Title: CTHT_0029030 Methyltransferase-like protein in Chaetomium thermophilum

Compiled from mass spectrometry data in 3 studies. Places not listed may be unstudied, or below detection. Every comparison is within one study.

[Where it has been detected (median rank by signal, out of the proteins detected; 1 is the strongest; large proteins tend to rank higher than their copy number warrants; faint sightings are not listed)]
• cultured cells: rank 190 of 5000 (1 study)
• mycelium: rank 780 of 3700 (1 study)

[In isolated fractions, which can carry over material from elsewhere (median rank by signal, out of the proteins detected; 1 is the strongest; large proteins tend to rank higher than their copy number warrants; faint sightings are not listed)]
• cultured cells, high-molecular-weight SEC fractions: rank 160 of 3000 (1 study)